== Pseudomonas aeruginosa PA5475 Acetyltransferase PA5475 ==

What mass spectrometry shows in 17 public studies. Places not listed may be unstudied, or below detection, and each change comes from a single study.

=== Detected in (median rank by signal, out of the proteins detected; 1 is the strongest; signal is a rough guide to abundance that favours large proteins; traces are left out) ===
• cultured cells; #750 of 2300 (13 studies, middle half 300 to 960)
• cultured cells (Pseudomonas aeruginosa with Pseudomonas phage WCHPA-P1); #1100 of 3400 (1 study)
• cultured cells (Pseudomonas aeruginosa with Pseudomonas phage phiKZ); #1200 of 3300 (1 study)
• intracellular in epithelial cells (Pseudomonas aeruginosa with Homo sapiens); #1500 of 4200 (1 study)

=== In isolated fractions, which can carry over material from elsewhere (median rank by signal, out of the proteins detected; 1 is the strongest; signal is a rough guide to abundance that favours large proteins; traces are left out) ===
• cultured cells, membranes; #220 of 3600 (1 study)
• cultured cells, extracellular vesicles; #420 of 1800 (1 study)

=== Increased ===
• hydrogen peroxide (2 h) vs untreated 2 h control [Pseudomonas aeruginosa clinical isolate LESB58 grown in cation-adjusted Mueller-Hinton broth]: 1.7× (n=4)

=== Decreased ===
• carbenicillin (4 h) vs untreated 4 h control [Pseudomonas aeruginosa clinical isolate LESB58 grown in cation-adjusted Mueller-Hinton broth]: 12× (n=4)
• piperacillin (4 h) vs untreated 4 h control [Pseudomonas aeruginosa clinical isolate LESB58 grown in cation-adjusted Mueller-Hinton broth]: 1.8× (n=4)

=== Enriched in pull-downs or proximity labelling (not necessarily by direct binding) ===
• DXPS-ABP 1 adduct pull-down vs biotin control [pull-downs from Pseudomonas aeruginosa PAO1 lysate with immobilized DXPS-ABP 1 adducts]: 2.2× (n=3, technical repeats)